## Rattus norvegicus PDZ domain-containing protein 2 (Pdzd2)

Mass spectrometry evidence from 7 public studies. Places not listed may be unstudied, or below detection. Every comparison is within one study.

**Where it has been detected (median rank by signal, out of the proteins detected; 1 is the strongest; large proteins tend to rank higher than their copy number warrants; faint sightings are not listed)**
cardiomyocytes  no. 3100 of 5500 (1 study)
hippocampus  no. 3300 of 4800 (1 study)
heart  no. 3900 of 6700 (1 study)
frontal cortex  no. 4100 of 6700 (1 study)

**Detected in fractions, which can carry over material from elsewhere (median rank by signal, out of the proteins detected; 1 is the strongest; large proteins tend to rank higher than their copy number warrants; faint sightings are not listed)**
kidney, mitochondria  no. 180 of 810 (1 study)

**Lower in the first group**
bronchopulmonary dysplasia model with vehicle vs sham [lungs of neonatal rats]: quantified only in Sham (n=6)

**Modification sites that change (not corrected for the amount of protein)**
S891 and/or S895 phosphorylation (Q9QZR8): DNP vs untreated [differentiated rat L6 myotubes]: 2.7x lower (n=4)
S891 and/or S895 phosphorylation (Q9QZR8): aripiprazole vs untreated [differentiated rat L6 myotubes]: 2x lower (n=4)
S891 and/or S895 phosphorylation (Q9QZR8): hyperosmotic stress vs untreated [differentiated rat L6 myotubes]: 1.8x lower (n=3)
S958 phosphorylation (Q9QZR8): DNP vs untreated [differentiated rat L6 myotubes]: 3.3x lower (n=4)
S958 phosphorylation (Q9QZR8): aripiprazole vs untreated [differentiated rat L6 myotubes]: 1.9x lower (n=4)
S958 phosphorylation (Q9QZR8): hyperosmotic stress vs untreated [differentiated rat L6 myotubes]: 1.9x lower (n=3)